# Kbtbd11 Kelch repeat and BTB domain-containing protein 11, Mus musculus

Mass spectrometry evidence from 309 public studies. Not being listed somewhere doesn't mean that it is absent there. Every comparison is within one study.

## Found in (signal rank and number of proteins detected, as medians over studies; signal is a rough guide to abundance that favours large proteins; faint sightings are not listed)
- induced regulatory T cells [rank 140 of 3800 (1 study)]
- γδT17 cells [rank 190 of 6100 (1 study)]
- activated CD4+ T cells [rank 250 of 4600 (2 studies, 190 to 300)]
- spleen T cells [rank 250 of 3300 (1 study)]
- naive CD4+ T cells [rank 300 of 3500 (4 studies, 65 to 520)]
- splenic CD4+ T cells [rank 220 of 1700 (1 study)]
- dentate gyrus [rank 460 of 3800 (2 studies, 380 to 540)]
- CD4+ T cells [rank 600 of 6100 (9 studies, middle half 520 to 880)]
- osteoclasts [rank 700 of 3400 (1 study)]
- thalamus [rank 1100 of 8800 (1 study)]
- naive CD8+ T cells [rank 830 of 4700 (2 studies, 640 to 1000)]
- astrocytes [rank 1000 of 6200 (1 study)]
- T cells [rank 1000 of 5100 (4 studies, 710 to 1700)]
- hippocampus [rank 940 of 4100 (46 studies, middle half 790 to 1300)]
- midbrain [rank 1100 of 5100 (1 study)]
- dentate gyrus granule cell layer [rank 950 of 3700 (1 study)]
- olfactory bulb [rank 960 of 3600 (3 studies, 790 to 2800)]
- T-cell blasts [rank 1000 of 4100 (1 study)]
- Th2 cells [rank 1400 of 7200 (2 studies, 960 to 1800)]
- ileum [rank 1300 of 6100 (1 study)]
- B cells [rank 1300 of 6000 (1 study)]
- lymph node T cells [rank 1400 of 7000 (1 study)]
- cerebral cortex [rank 1300 of 5600 (12 studies, middle half 900 to 1500)]
- striatum [rank 1300 of 5100 (9 studies, middle half 870 to 1400)]
- corpus callosum [rank 1300 of 5100 (2 studies, 740 to 1800)]
- MutuDC cells [rank 1500 of 6400 (1 study)]
- hippocampal CA pyramidal cell layer [rank 1100 of 3800 (1 study)]
- spinal cord [rank 1100 of 3400 (4 studies, 860 to 1700)]
- Th17 cells [rank 1300 of 4600 (2 studies, 690 to 1800)]
- brain [rank 1300 of 5000 (42 studies, middle half 1000 to 1500)]
- CD8+ T cells [rank 1500 of 6600 (13 studies, middle half 930 to 2400)]
- cytotoxic T cells [rank 1600 of 6600 (5 studies, 1400 to 1800)]
- RAW264.7 cells [rank 1400 of 5300 (3 studies, 640 to 1900)]
- cortex [rank 1000 of 2500 (5 studies, 490 to 1800)]
- proximal colon [rank 1600 of 5900 (1 study)]
- prefrontal cortex [rank 1600 of 5600 (4 studies, 890 to 1700)]
- activated splenocytes [rank 1500 of 5000 (1 study)]
- hippocampal neurons [rank 1800 of 7300 (2 studies, 1400 to 2300)]
- hypothalamus [rank 1700 of 6000 (7 studies, 1100 to 2300)]
- thymus [rank 1900 of 7800 (3 studies, 1700 to 3300)]
- nucleus accumbens [rank 900 of 1700 (4 studies, 670 to 1300)]
- Purkinje cells [rank 1100 of 2600 (1 study)]
- caudate putamen [rank 850 of 1500 (1 study)]
- forebrain [rank 1500 of 4700 (2 studies, 870 to 2200)]
- circle of Willis [rank 1400 of 4000 (1 study)]
- cerebellum [rank 1600 of 4500 (10 studies, middle half 1100 to 2200)]
- peritoneal macrophages [rank 2000 of 6800 (1 study)]
- frontal cortex [rank 1800 of 5400 (2 studies, 1100 to 2600)]
- cecum [rank 1700 of 4200 (1 study)]
- medial forebrain bundle [rank 990 of 1500 (1 study)]
- brain endothelial cells [rank 1700 of 4300 (5 studies, 1200 to 2200)]
- forebrain excitatory neurons [rank 1800 of 4700 (1 study)]
- hippocampal slice culture [rank 1100 of 1700 (1 study)]
- retina [rank 1800 of 4500 (11 studies, middle half 1600 to 2300)]
- spleen B cells [rank 2100 of 5900 (2 studies, 1900 to 2400)]
- small intestine epithelium [rank 2100 of 4900 (1 study)]
- distal colon [rank 2300 of 6000 (1 study)]
- spleen [rank 2500 of 6800 (10 studies, middle half 1800 to 3200)]
- microglia [rank 2700 of 7800 (2 studies, 1200 to 4200)]
- neural stem cells [rank 2500 of 6500 (2 studies, 2300 to 2700)]
- neural retina [rank 2500 of 6200 (2 studies, 2200 to 2800)]
- medial prefrontal cortex [rank 1600 of 2400 (1 study)]
- subcutaneous adipose tissue [rank 2500 of 6200 (2 studies, 1900 to 3200)]
- blood myeloid cells [rank 2500 of 6000 (1 study)]
- ventral tegmental area [rank 1900 of 3200 (1 study)]
- marginal zone B cells [rank 2300 of 4900 (1 study)]
- splenic marginal zone B cells [rank 2400 of 4900 (1 study)]
- muscle [rank 2000 of 3500 (1 study)]
- intestinal crypts [rank 2200 of 3800 (2 studies, 2000 to 2400)]
- cultured hippocampal neurons [rank 2400 of 4400 (1 study)]
- activated B cells [rank 3200 of 7800 (2 studies, 2300 to 4000)]
- nucleus pulposus [rank 2400 of 4300 (1 study)]
- mixed forebrain culture [rank 2100 of 3300 (1 study)]
- adipose tissue [rank 3000 of 6500 (1 study)]
- spinal cord stem cell cultures [rank 2600 of 4900 (1 study)]
- cortico-hippocampal neurons [rank 2300 of 3800 (1 study)]
- primary neurons [rank 3600 of 9200 (1 study)]
- brown adipose tissue [rank 3000 of 6000 (5 studies, 1800 to 3500)]
- neocortex [rank 2800 of 5100 (1 study)]
- hippocampal graft (Homo sapiens with Mus musculus) [rank 3400 of 7600 (1 study)]
- small intestine [rank 3300 of 6900 (1 study)]
- subcutaneous white adipose tissue [rank 3100 of 6100 (3 studies, 2500 to 3800)]
- natural killer cells [rank 2700 of 4600 (2 studies, 2400 to 3000)]
- visceral adipose tissue [rank 3200 of 6400 (2 studies, 2700 to 3700)]
- lung fibroblasts [rank 3400 of 7100 (1 study)]
- alveolar type 2 cells [rank 2500 of 3700 (1 study)]
- intestine [rank 3700 of 8000 (1 study)]
- lung [rank 3400 of 6800 (10 studies, middle half 2200 to 3800)]
- dorsal root ganglion [rank 3700 of 7900 (3 studies, 3700 to 4200)]
- C2C12 cells [rank 3600 of 7200 (1 study)]
- peritoneal exudate cells [rank 2900 of 4700 (1 study)]
- liver [rank 3300 of 5500 (4 studies, 2300 to 4600)]
- embryonic stem cells [rank 3400 of 5700 (3 studies, 2900 to 4100)]
- kidney [rank 3900 of 7100 (8 studies, middle half 2600 to 4200)]
- cortical neurons (Mus musculus with West Nile virus) [rank 3200 of 4800 (1 study)]
- glomerulus [rank 4000 of 7400 (2 studies, 3700 to 4300)]
- sciatic nerve [rank 3900 of 6700 (4 studies, 2000 to 4900)]
- cortical neurons [rank 3600 of 5900 (4 studies, 990 to 4500)]
- anterior presomitic mesoderm [rank 4100 of 7500 (1 study)]
- jejunum [rank 4200 of 7600 (2 studies, 3700 to 4600)]
- large intestine [rank 4200 of 7300 (1 study)]
- spinal cord macrophages [rank 4500 of 8400 (1 study)]
- embryonic cerebral cortex [rank 3900 of 6200 (2 studies, 3600 to 4100)]
- kidney tubules [rank 3900 of 5600 (1 study)]
- colon [rank 4700 of 8200 (4 studies, 1800 to 6300)]
- CGR8 cells [rank 4000 of 6000 (1 study)]
- mini-oocytes [rank 4100 of 6000 (1 study)]
- stomach [rank 4800 of 8000 (2 studies, 4200 to 5400)]
- somites [rank 4700 of 7500 (1 study)]
- posterior presomitic mesoderm [rank 4800 of 7400 (1 study)]
- embryo head [rank 5000 of 7400 (1 study)]
- glomeruli [rank 5900 of 9700 (1 study)]

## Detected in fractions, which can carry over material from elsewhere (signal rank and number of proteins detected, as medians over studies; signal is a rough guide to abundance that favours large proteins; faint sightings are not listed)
- cerebral cortex, synaptoneurosomes [rank 620 of 8600 (1 study)]
- cerebral cortex, synaptic fraction [rank 290 of 1700 (1 study)]
- hippocampus, cytosol [rank 720 of 7800 (1 study)]
- cerebral cortex, cytosol [rank 1000 of 8200 (1 study)]
- cerebral cortex, synaptosomes [rank 1200 of 8100 (1 study)]
- hippocampus, P2 membrane fraction [rank 790 of 2900 (1 study)]
- hippocampus, synaptosomes [rank 1200 of 5000 (3 studies, 1200 to 1400)]
- spinal cord, insoluble fraction [rank 1100 of 3800 (1 study)]
- striatum, synaptosomes [rank 1600 of 7800 (1 study)]

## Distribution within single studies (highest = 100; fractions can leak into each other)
- brain 100, kidney 28, liver 23
- spleen 100, thymus 24, lung 6
- brain 100, kidney 38, liver 30
- brain 100, lung 23, subcutaneous white adipose tissue 20, large intestine 19, down to bone marrow 12
- dorsal spinal cord 100, sciatic nerve 27, dorsal root ganglion 27
- fractions of neural stem cells: cytosol 100, whole 67, nucleus 46

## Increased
- Myc knockout vs control [splenic follicular B cells from mice, sorted and activated in culture with anti-IgM and IL-4 for 24 h]: 1.5-fold (n=3)
- rapamycin vs no rapamycin, both with anti-IgM + anti-CD40 + IL-4 [primary B cells from mouse lymph nodes, activated in culture]: 2.1-fold (n=3)
- MYCi361 vs untreated, both activated [primary B cells from mouse lymph nodes]: 1.8-fold (n=3)
- aged vs postnatal day 25 [brain of mice]: 2-fold (n=3)
- 4 weeks vs 1 week of age [brain of C57BL/6J mice]: 2.3-fold (n=9)
- 2i + LIF medium vs serum + LIF medium [46C mouse embryonic stem cells]: 2.8-fold (n=2)
- Slc6a6 (TauT) knockout vs wild type [Lin-negative leukemia stem cells sorted from spleens of leukemic mice]: 1.6-fold (n=5)
- CDAHFD vs regular chow [liver of mice]: 2-fold (n=6)
- Rho P23H/WT retinitis pigmentosa model vs wild type [retinas of adult C57BL/6J mice]: 1.6-fold (n=8)
- old vs young [back skin of mice]: 1.6-fold (n=4)
- 4 weeks vs 1 week of age [spleen of C57BL/6J mice]: 2.5-fold (n=10)

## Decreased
- LPS + IL-4 stimulation vs naive [primary B cells from mouse lymph nodes, activated in culture]: 5.5-fold (n=3)
- activated vs naive [primary B cells from mouse lymph nodes]: 3.8-fold (n=3)
- LPS and IL-4 (24 h) vs naive [CD19+ B cells sorted from lymph nodes of adult C57BL/6 mice]: 3-fold (n=3)
- anti-CD40 (40 h) vs naive [B cells purified from lymph nodes of adult C57BL/6 mice]: 2.6-fold (n=3)
- anti-CD40 + IL-4 (40 h) vs naive [B cells purified from lymph nodes of adult C57BL/6 mice]: 8.6-fold (n=3)
- anti-IgM (40 h) vs naive [B cells purified from lymph nodes of adult C57BL/6 mice]: 15-fold (n=3)
- anti-IgM + anti-CD40 (40 h) vs naive [B cells purified from lymph nodes of adult C57BL/6 mice]: 20-fold (n=3); this study has 2 more such comparisons
- Compound 27 Elovl1 inhibitor (7 days) vs vehicle [membrane fraction of bone marrow cells from INR leukemic mice co-cultured with bone marrow endothelial cells]: 2.1-fold (n=3)
- CD3/CD28 activation for 24 h vs non-stimulated, empty vector [primary CD4+ T cells from mice transduced with an empty vector]: 2.5-fold (n=4)
- CD3/CD28 activation for 48 h vs non-stimulated, empty vector [primary CD4+ T cells from mice transduced with an empty vector]: 4.8-fold (n=4)
- CD3/CD28 stimulation for 48 h vs not stimulated, Foxk1 knockout [CD8+ T cells from wild-type mice]: 5.4-fold (n=4)
- wild-type C. rodentium-attached cells (6 dpi) vs uninfected [EpCAM+ colonic epithelial cells sorted from distal colon of C57BL/6 mice]: 6.6-fold (n=3)
- CRM12 C. rodentium-attached cells (6 dpi) vs uninfected [EpCAM+ colonic epithelial cells sorted from distal colon of C57BL/6 mice]: 5.5-fold (n=3)
- high-fat diet-induced obesity vs chow-fed control [inguinal white adipose tissue of adult male C57BL/6J mice]: 1.5-fold (n=5)
- Stard7 intestinal epithelial knockout vs Stard7 floxed control, in Apc+/Min mice [intestinal crypts from 100-day-old Apc+/Min mice]: 2.3-fold (n=5)
- bleomycin-induced fibrosis at day 28 vs healthy day 0 [lung tissue of mice]: 1.5-fold (n=4)
- Ndufs4 knockout vs non-targeting control [allograft tumors of mouse melanoma cells grown in C57BL/6 mice]: 1.5-fold (n=4)
- CpG vs mock [MutuDC dendritic cell line from mouse]: 1.6-fold (n=3)
- 24 h activation with anti-CD3/CD28 vs resting, young mice [naive CD4+ T cells purified from spleens of mice]: 3.3-fold (n=3)
- treated vs untreated [proximal colon of mice]: 1.5-fold (n=8)
- Mfn2 knockout vs control, at 8 weeks [YFP-high sorted Purkinje neurons of mice]: 1.6-fold (n=3)
- LPS vs untreated, in ROSA control knockout cells [RAW264.7-Dox-Cas9 mouse macrophage cells with Cas9 induced by doxycycline]: 1.8-fold (n=3)
- activated (CD11a-positive) vs control (CD11a-negative) CD4+ T cells, in wild-type mice [flow-sorted splenic CD4+ T cells from Plasmodium chabaudi-infected mice at day 6 of infection]: 1.7-fold (n=3)
- activated (CD11a-positive) vs control (CD11a-negative) CD4+ T cells, in P2rx7 knockout mice [flow-sorted splenic CD4+ T cells from Plasmodium chabaudi-infected mice at day 6 of infection]: 1.9-fold (n=3)
- corneal abrasion (18 h) vs basal, in Pax6+/- mutant mice [tears of adult female mice]: 1.9-fold (n=5)
- IL-1β and IL-23 (psoriatic) vs IL-7 alone (homeostatic) [in vitro-expanded IL-17-producing γδ T cells from mouse lymph nodes]: 1.5-fold (n=12)

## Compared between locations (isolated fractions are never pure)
- distal vs proximal colon epithelium [Mus musculus]: 2.9-fold lower (n=4)
- dorsal spinal cord vs dorsal root ganglia [Mus musculus]: 3.7-fold higher (n=6)
- kidney vs brain [Mus musculus]: 3.6-fold lower (n=2)
- kidney vs brain [Mus musculus]: 2.7-fold lower (n=2)
- liver vs brain [Mus musculus]: 4.3-fold lower (n=2)
- liver vs brain [Mus musculus]: 3.4-fold lower (n=2)
- nucleus vs cytosol [mouse neural stem cells]: 2.2-fold lower (n=4)
- pDC vs cDC1 [Mus musculus]: 2-fold higher (n=4)
- pDC vs cDC2 [Mus musculus]: 2.6-fold higher (n=4)
- exosomes vs parental cell lysate [Mus musculus T-cell blasts]: 7.4-fold lower (n=3)
- exosomes vs parental cell lysate [Mus musculus T-cell blasts]: 5.4-fold lower (n=3)
- CD8+ vs CD4+ T-cell blast lysate [Mus musculus T-cell blasts]: 4.1-fold lower (n=3)
- thymus vs spleen [Mus musculus]: 4.5-fold lower (n=3)

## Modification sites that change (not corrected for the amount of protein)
- S316 phosphorylation (Q8BNW9): insulin (100 nM, 10 min) vs no insulin, in control cells [mouse 3T3-L1 adipocytes differentiated in culture]: 2.6-fold lower (n=6)
- S316 phosphorylation (Q8BNW9): insulin (100 nM, 10 min) vs no insulin, in MPQ-treated cells [mouse 3T3-L1 adipocytes differentiated in culture]: 2.6-fold lower (n=4)
- S316 phosphorylation (Q8BNW9): TNF vs untreated, both unstimulated [mouse 3T3-L1 adipocytes differentiated in culture]: 2.6-fold lower (n=4)
- S320 phosphorylation (Q8BNW9): insulin (100 nM, 10 min) vs no insulin, in MPQ-treated cells [mouse 3T3-L1 adipocytes differentiated in culture]: 2.4-fold lower (n=4)
- S70 phosphorylation (Q8BNW9): dexamethasone vs untreated, both insulin-stimulated [mouse 3T3-L1 adipocytes differentiated in culture]: 2.4-fold lower (n=4)
- S70 phosphorylation (Q8BNW9): 72 h of epiblast-like cell induction vs untreated [mouse embryonic stem cells (E14TG2a) differentiated towards epiblast-like cells]: 2.9-fold lower (n=4)
- S70 phosphorylation (UID35691): 0.1 Gy X-rays vs unirradiated, 0.5 h after irradiation [mouse IB10 embryonic stem cells]: 1.7-fold lower (n=6)
- S73 phosphorylation (Q8BNW9): low dose SKF vs vehicle [striatum of mice]: quantified only in vehicle (n=4)
- Y243 phosphorylation (Q8BNW9): TCR stimulation (300 s) vs unstimulated [short-term expanded primary CD4+ T cells from mouse lymph nodes and spleen]: 1.9-fold lower (n=3)